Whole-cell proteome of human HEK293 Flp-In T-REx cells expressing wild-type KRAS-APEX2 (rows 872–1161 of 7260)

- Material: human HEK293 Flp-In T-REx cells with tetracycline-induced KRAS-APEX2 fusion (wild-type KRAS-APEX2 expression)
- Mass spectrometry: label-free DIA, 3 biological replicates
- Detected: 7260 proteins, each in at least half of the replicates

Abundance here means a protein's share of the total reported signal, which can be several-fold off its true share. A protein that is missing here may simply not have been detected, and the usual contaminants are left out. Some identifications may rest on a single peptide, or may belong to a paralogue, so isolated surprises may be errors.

gene,protein,share (%)
TLN1,Talin-1,0.016
GHITM,Growth hormone-inducible transmembrane protein,0.016
NUMA1,Nuclear mitotic apparatus protein 1,0.016
LRPAP1,Alpha-2-macroglobulin receptor-associated protein,0.016
ACTR1A,Alpha-centractin,0.016
GRPEL1,"GrpE protein homolog 1, mitochondrial",0.016
SF3B6,Splicing factor 3B subunit 6,0.016
GK/GK3,Glycerol kinase,0.016
BZW1,eIF5-mimic protein 2,0.016
SF3A2,Splicing factor 3A subunit 2,0.016
IPO5,Importin-5,0.016
NAP1L4,Nucleosome assembly protein 1-like 4,0.016
HSPA2,Heat shock-related 70 kDa protein 2,0.016
RRM1,Ribonucleoside-diphosphate reductase large subunit,0.016
SRRM2,Serine/arginine repetitive matrix protein 2,0.016
NDRG1,Protein NDRG1,0.016
LTV1,Protein LTV1 homolog,0.016
SPTAN1,"Spectrin alpha chain, non-erythrocytic 1",0.015
NDUFA7,NADH dehydrogenase [ubiquinone] 1 alpha subcomplex subunit 7,0.015
SBDS,Ribosome maturation protein SBDS,0.015
ATP5PB,"ATP synthase peripheral stalk subunit b, mitochondrial",0.015
DCXR,L-xylulose reductase,0.015
TTC1,Tetratricopeptide repeat protein 1,0.015
HLA-B/HLA-A,"HLA class I histocompatibility antigen, B alpha chain",0.015
TCERG1,Transcription elongation regulator 1,0.015
ERP29,Endoplasmic reticulum resident protein 29,0.015
SF3A3,Splicing factor 3A subunit 3,0.015
ADRM1,Proteasomal ubiquitin receptor ADRM1,0.015
HADHB,"Trifunctional enzyme subunit beta, mitochondrial",0.015
VPS35,Vacuolar protein sorting-associated protein 35,0.015
PFDN5,Prefoldin subunit 5,0.015
RRP36,Ribosomal RNA processing protein 36 homolog,0.015
IDH1,Isocitrate dehydrogenase [NADP] cytoplasmic,0.015
ERP44,Endoplasmic reticulum resident protein 44,0.015
LSM4,U6 snRNA-associated Sm-like protein LSm4,0.015
NAA50,N-alpha-acetyltransferase 50,0.015
POLR2E,"DNA-directed RNA polymerases I, II, and III subunit RPABC1",0.015
TTLL12,Tubulin--tyrosine ligase-like protein 12,0.015
TMEM33,Transmembrane protein 33,0.015
MAP1B,Microtubule-associated protein 1B,0.015
TMEM97,Sigma intracellular receptor 2,0.015
COPA,Coatomer subunit alpha,0.015
SMARCC2,SWI/SNF complex subunit SMARCC2,0.015
AGK,"Acylglycerol kinase, mitochondrial",0.015
PNN,Pinin,0.015
ARF5,ADP-ribosylation factor 5,0.015
ACIN1,Apoptotic chromatin condensation inducer in the nucleus,0.015
VPS16,Vacuolar protein sorting-associated protein 16 homolog,0.015
IARS2,"Isoleucine--tRNA ligase, mitochondrial",0.015
KPNA6,Importin subunit alpha-7,0.015
RRS1,Ribosome biogenesis regulatory protein homolog,0.015
DYNC1LI1,Cytoplasmic dynein 1 light intermediate chain 1,0.015
RECQL,ATP-dependent DNA helicase Q1,0.015
PSAP,Prosaposin,0.015
SEC61B,Protein transport protein Sec61 subunit beta,0.015
TUT4,Terminal uridylyltransferase 4,0.015
SEPTIN2,Septin-2,0.015
CACYBP,Calcyclin-binding protein,0.015
KIFBP,KIF-binding protein,0.015
EBP,"3-beta-hydroxysteroid-Delta(8),Delta(7)-isomerase",0.015
CYC1,"Cytochrome c1, heme protein, mitochondrial",0.015
DKC1,H/ACA ribonucleoprotein complex subunit DKC1,0.015
HCFC1,Host cell factor 1,0.015
RALYL,RNA-binding Raly-like protein,0.015
OLA1,Obg-like ATPase 1,0.015
PPIL1,Peptidyl-prolyl cis-trans isomerase-like 1,0.015
PSMD9,26S proteasome non-ATPase regulatory subunit 9,0.015
SH3GL1/SH3GL2,Endophilin-A2,0.015
FKBP8,Peptidyl-prolyl cis-trans isomerase FKBP8,0.015
USP7,Ubiquitin carboxyl-terminal hydrolase 7,0.015
ATP5MK,"ATP synthase F(0) complex subunit k, mitochondrial",0.015
USO1,General vesicular transport factor p115,0.015
TFRC,Transferrin receptor protein 1,0.015
MAPK3/MAPK1/MAPK4/…,Mitogen-activated protein kinase 3,0.015
ARL8A/ARL8B,ADP-ribosylation factor-like protein 8A,0.015
DCTN2,Dynactin subunit 2,0.015
LANCL1,Glutathione S-transferase LANCL1,0.015
WBP2,WW domain-binding protein 2,0.014
XRCC4,DNA repair protein XRCC4,0.014
STT3A,Dolichyl-diphosphooligosaccharide--protein glycosyltransferase subunit STT3A,0.014
PAIP1,Polyadenylate-binding protein-interacting protein 1,0.014
NDUFC2,NADH dehydrogenase [ubiquinone] 1 subunit C2,0.014
CHMP1A,Charged multivesicular body protein 1a,0.014
SMC4,Structural maintenance of chromosomes protein 4,0.014
CBX5,Chromobox protein homolog 5,0.014
ATXN2L,Ataxin-2-like protein,0.014
SYAP1,Synapse-associated protein 1,0.014
ANXA6,Annexin A6,0.014
CRABP2,Cellular retinoic acid-binding protein 2,0.014
TELO2,Telomere length regulation protein TEL2 homolog,0.014
ARL3,ADP-ribosylation factor-like protein 3,0.014
COPE,Coatomer subunit epsilon,0.014
NANS,N-acetylneuraminate-9-phosphate synthase,0.014
LSM2,U6 snRNA-associated Sm-like protein LSm2,0.014
NDUFV1,"NADH dehydrogenase [ubiquinone] flavoprotein 1, mitochondrial",0.014
RANGAP1,Ran GTPase-activating protein 1,0.014
SUPT4H1,Transcription elongation factor SPT4,0.014
SLC25A24,Mitochondrial adenyl nucleotide antiporter SLC25A24,0.014
HDGFL2/HDGFL3,Hepatoma-derived growth factor-related protein 2,0.014
NUDT21,Cleavage and polyadenylation specificity factor subunit 5,0.014
EIF5B,Eukaryotic translation initiation factor 5B,0.014
SERPINH1,Serpin H1,0.014
GRAMD1A,Protein Aster-A,0.014
OXCT1/OXCT2,"Succinyl-CoA:3-ketoacid coenzyme A transferase 1, mitochondrial",0.014
ARCN1,Coatomer subunit delta,0.014
SYNGR2,Synaptogyrin-2,0.014
LRRC8A,Volume-regulated anion channel subunit LRRC8A,0.014
TPD52L2,Tumor protein D54,0.014
PNO1,RNA-binding protein PNO1,0.014
EPB41L2,Band 4.1-like protein 2,0.014
DHRS4/DHRS4L1,Dehydrogenase/reductase SDR family member 4,0.014
SNRPB2,U2 small nuclear ribonucleoprotein B'',0.014
UROD,Uroporphyrinogen decarboxylase,0.014
SRSF11,Serine/arginine-rich splicing factor 11,0.014
PPAT,Amidophosphoribosyltransferase,0.014
PIK3C3,Phosphatidylinositol 3-kinase catalytic subunit type 3,0.014
G6PD,Glucose-6-phosphate 1-dehydrogenase,0.014
HADHA,"Trifunctional enzyme subunit alpha, mitochondrial",0.014
HSPA4L,Heat shock 70 kDa protein 4L,0.014
UFC1,Ubiquitin-fold modifier-conjugating enzyme 1,0.014
LSM14A,Protein LSM14 homolog A,0.014
CBFB,Core-binding factor subunit beta,0.014
IQGAP1,Ras GTPase-activating-like protein IQGAP1,0.014
IDH3B,"Isocitrate dehydrogenase [NAD] subunit beta, mitochondrial",0.014
SERPINB6,Serpin B6,0.014
AP1B1,AP-1 complex subunit beta-1,0.014
PGM2,Phosphopentomutase,0.014
MSH2,DNA mismatch repair protein Msh2,0.014
TIMM44,Mitochondrial import inner membrane translocase subunit TIM44,0.014
ANXA11,Annexin A11,0.014
KIF5C/KIF5B/KIF5A,Kinesin heavy chain isoform 5C,0.014
WDR1,WD repeat-containing protein 1,0.014
PTPA,Serine/threonine-protein phosphatase 2A activator,0.014
LGALS3,Galectin-3,0.014
ARPC2,Actin-related protein 2/3 complex subunit 2,0.014
GTPBP4,GTP-binding protein 4,0.014
TOMM40,Mitochondrial import receptor subunit TOM40 homolog,0.014
ABCF1,ATP-binding cassette sub-family F member 1,0.014
SF1,Splicing factor 1,0.014
AMFR,E3 ubiquitin-protein ligase AMFR,0.014
MAP1LC3B/MAP1LC3A/MAP1LC3B2,Microtubule-associated protein 1 light chain 3 beta,0.014
CDC5L,Cell division cycle 5-like protein,0.014
RRP12,RRP12-like protein,0.014
PFKM/PFKL,"ATP-dependent 6-phosphofructokinase, muscle type",0.014
PSMD12,26S proteasome non-ATPase regulatory subunit 12,0.014
H1-0,Histone H1.0,0.014
RCN1,Reticulocalbin-1,0.014
CLTB,Clathrin light chain B,0.014
ZNF428,Zinc finger protein 428,0.014
ATP6AP2,Renin receptor,0.014
TMX1,Thioredoxin-related transmembrane protein 1,0.014
MDN1,Midasin,0.014
PSPC1,Paraspeckle component 1,0.014
SNRPE,Small nuclear ribonucleoprotein E,0.014
CSNK2A1/CSNK2A3,Casein kinase II subunit alpha,0.014
SLIRP,"SRA stem-loop-interacting RNA-binding protein, mitochondrial",0.014
EIF5,Eukaryotic translation initiation factor 5,0.014
VRK1,Serine/threonine-protein kinase VRK1,0.014
TSR1,Pre-rRNA-processing protein TSR1 homolog,0.013
SMC1A,Structural maintenance of chromosomes protein 1A,0.013
RBM42,RNA-binding protein 42,0.013
LONP1,"Lon protease homolog, mitochondrial",0.013
UBE2E2,Ubiquitin-conjugating enzyme E2 E2,0.013
EPHX1,Epoxide hydrolase 1,0.013
RPA1,Replication protein A 70 kDa DNA-binding subunit,0.013
MACROH2A2,Core histone macro-H2A.2,0.013
NUDCD2,NudC domain-containing protein 2,0.013
FXR2,RNA-binding protein FXR2,0.013
PEPD,Xaa-Pro dipeptidase,0.013
TIA1/TIAL1,Cytotoxic granule associated RNA binding protein TIA1,0.013
PGM1,Phosphoglucomutase-1,0.013
GPX1,Glutathione peroxidase 1,0.013
VBP1,Prefoldin subunit 3,0.013
DRAP1,Dr1-associated corepressor,0.013
RBM12,RNA-binding protein 12,0.013
SLC25A10,Mitochondrial dicarboxylate carrier,0.013
VAMP2/VAMP3,Vesicle-associated membrane protein 2,0.013
TBCD,Tubulin-specific chaperone D,0.013
TMED9,Transmembrane emp24 domain-containing protein 9,0.013
PSMD3,26S proteasome non-ATPase regulatory subunit 3,0.013
COPZ1,Coatomer subunit zeta-1,0.013
WDR18,WD repeat-containing protein 18,0.013
CELF1,CUGBP Elav-like family member 1,0.013
SEPTIN9,Septin-9,0.013
ATP9A,Probable phospholipid-transporting ATPase IIA,0.013
UVRAG,UV radiation resistance-associated gene protein,0.013
RPS27L,Ribosomal protein eS27-like,0.013
GABARAPL2,Gamma-aminobutyric acid receptor-associated protein-like 2,0.013
GRWD1,Glutamate-rich WD repeat-containing protein 1,0.013
XRN2,5'-3' exoribonuclease 2,0.013
CPVL,Probable serine carboxypeptidase CPVL,0.013
PWP2,Periodic tryptophan protein 2 homolog,0.013
S100A11,Protein S100-A11,0.013
ACOT13,Acyl-coenzyme A thioesterase 13,0.013
EDC4,Enhancer of mRNA-decapping protein 4,0.013
ERLIN2,Erlin-2,0.013
PPM1G,Protein phosphatase 1G,0.013
TXNL1,Thioredoxin-like protein 1,0.013
LSM8,U6 snRNA-associated Sm-like protein LSm8,0.013
UBL5,Ubiquitin-like protein 5,0.013
MYDGF,Myeloid-derived growth factor,0.013
RAB35,Ras-related protein Rab-35,0.013
BAG2,BAG family molecular chaperone regulator 2,0.013
MPST,3-mercaptopyruvate sulfurtransferase,0.013
CARM1,Histone-arginine methyltransferase CARM1,0.013
COPG2/COPG1,Coatomer subunit gamma-2,0.013
DDX18,ATP-dependent RNA helicase DDX18,0.013
UBR4,E3 ubiquitin-protein ligase UBR4,0.013
COMT,Catechol O-methyltransferase,0.013
PSME2,Proteasome activator complex subunit 2,0.013
SMC3,Structural maintenance of chromosomes protein 3,0.013
REEP5,Receptor expression-enhancing protein 5,0.013
UQCRB,Cytochrome b-c1 complex subunit 7,0.013
PHF5A,PHD finger-like domain-containing protein 5A,0.013
CISD2,CDGSH iron-sulfur domain-containing protein 2,0.013
ZRANB2,Zinc finger Ran-binding domain-containing protein 2,0.013
CNP,"2',3'-cyclic-nucleotide 3'-phosphodiesterase",0.013
THRAP3,Thyroid hormone receptor-associated protein 3,0.013
MYCBP,c-Myc-binding protein,0.013
PES1,Pescadillo homolog,0.013
ADH5,Alcohol dehydrogenase class-3,0.013
PREP,Prolyl endopeptidase,0.013
USP14,Ubiquitin carboxyl-terminal hydrolase 14,0.013
RPA3,Replication protein A 14 kDa subunit,0.013
DHCR7,7-dehydrocholesterol reductase,0.013
ACTR3,Actin-related protein 3,0.013
RAB8A/RAB8B,Ras-related protein Rab-8A,0.013
DFFA,DNA fragmentation factor subunit alpha,0.013
PITPNB,Phosphatidylinositol transfer protein beta isoform,0.013
SAR1B,Small COPII coat GTPase SAR1B,0.013
GNAS,Guanine nucleotide-binding protein G(s) subunit alpha isoforms short,0.013
RANBP2/RGPD5/RGPD8,E3 SUMO-protein ligase RanBP2,0.013
ATP6V1A,V-type proton ATPase catalytic subunit A,0.013
NAA10/NAA11,N-alpha-acetyltransferase 10,0.013
VTA1,Vacuolar protein sorting-associated protein VTA1 homolog,0.013
UPF1,Regulator of nonsense transcripts 1,0.013
SRP68,Signal recognition particle subunit SRP68,0.013
PLCH1,"1-phosphatidylinositol 4,5-bisphosphate phosphodiesterase eta-1",0.012
EIF3M,Eukaryotic translation initiation factor 3 subunit M,0.012
CLIC4,Chloride intracellular channel protein 4,0.012
AK4,"Adenylate kinase 4, mitochondrial",0.012
SNRPC,U1 small nuclear ribonucleoprotein C,0.012
GET3,ATPase GET3,0.012
DPYSL4/DPYSL3,Dihydropyrimidinase-related protein 4,0.012
POLDIP2,Polymerase delta-interacting protein 2,0.012
HEXB,Beta-hexosaminidase subunit beta,0.012
CTSD,Cathepsin D,0.012
GDPGP1,GDP-D-glucose phosphorylase 1,0.012
DARS2,"Aspartate--tRNA ligase, mitochondrial",0.012
M6PR,Cation-dependent mannose-6-phosphate receptor,0.012
ATP5MJ,"ATP synthase F(0) complex subunit j, mitochondrial",0.012
C19orf53,Leydig cell tumor 10 kDa protein homolog,0.012
ADSL,Adenylosuccinate lyase,0.012
HACD3,Very-long-chain (3R)-3-hydroxyacyl-CoA dehydratase 3,0.012
PPP5C,Serine/threonine-protein phosphatase 5,0.012
GARS1,Glycine--tRNA ligase,0.012
WDR62,WD repeat-containing protein 62,0.012
XPNPEP1,Xaa-Pro aminopeptidase 1,0.012
NHP2,H/ACA ribonucleoprotein complex subunit 2,0.012
PDCD10,Programmed cell death protein 10,0.012
NDUFA10,"NADH dehydrogenase [ubiquinone] 1 alpha subcomplex subunit 10, mitochondrial",0.012
ACSL3,Fatty acid CoA ligase Acsl3,0.012
ZMPSTE24,CAAX prenyl protease 1 homolog,0.012
NUP155,Nuclear pore complex protein Nup155,0.012
PDCD6,Programmed cell death protein 6,0.012
ANXA7,Annexin A7,0.012
POLD3,DNA polymerase delta subunit 3,0.012
METAP2,Methionine aminopeptidase 2,0.012
NDUFB11,"NADH dehydrogenase [ubiquinone] 1 beta subcomplex subunit 11, mitochondrial",0.012
COTL1,Coactosin-like protein,0.012
WDR82,WD repeat-containing protein 82,0.012
NUP50,Nuclear pore complex protein Nup50,0.012
ELOC,Elongin-C,0.012
STX7,Syntaxin-7,0.012
PRPSAP2,Phosphoribosyl pyrophosphate synthase-associated protein 2,0.012
SLC25A4/SLC25A6,ADP/ATP translocase 1,0.012
RAB18,Ras-related protein Rab-18,0.012
POLR2F,"DNA-directed RNA polymerases I, II, and III subunit RPABC2",0.012
NIP7,60S ribosome subunit biogenesis protein NIP7 homolog,0.012
HYOU1,Hypoxia up-regulated protein 1,0.012
ATP6V1B2,"V-type proton ATPase subunit B, brain isoform",0.012
AKR7A2,Aflatoxin B1 aldehyde reductase member 2,0.012
GNPDA1/GNPDA2,Glucosamine-6-phosphate deaminase 1,0.012
USP5,Ubiquitin carboxyl-terminal hydrolase 5,0.012
SMARCA5/SMARCA1,SWI/SNF-related matrix-associated actin-dependent regulator of chromatin subfamily A member 5,0.012
SEC23IP,SEC23-interacting protein,0.012
SRPRA,Signal recognition particle receptor subunit alpha,0.012
FAM98B,Protein FAM98B,0.012
WBP11,WW domain-binding protein 11,0.012
GLA,Alpha-galactosidase A,0.012